# Mycobacterium tuberculosis cbs Probable cystathionine beta-synthase Rv1077 [P9WP51]

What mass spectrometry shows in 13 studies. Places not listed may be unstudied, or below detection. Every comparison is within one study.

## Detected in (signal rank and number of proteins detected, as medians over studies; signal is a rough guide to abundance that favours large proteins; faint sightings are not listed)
• cultured cells: no. 320 of 2000 (11 studies, middle half 220 to 340)

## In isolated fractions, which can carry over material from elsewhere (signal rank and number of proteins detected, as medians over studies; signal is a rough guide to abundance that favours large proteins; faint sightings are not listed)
• cultured cells, inner membrane domain: no. 150 of 570 (1 study)

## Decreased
• culture filtrate of Mycobacterium tuberculosis clinical isolate S169 cultures; acid stress pH 4.5 vs pH 6.5: 3× (n=3)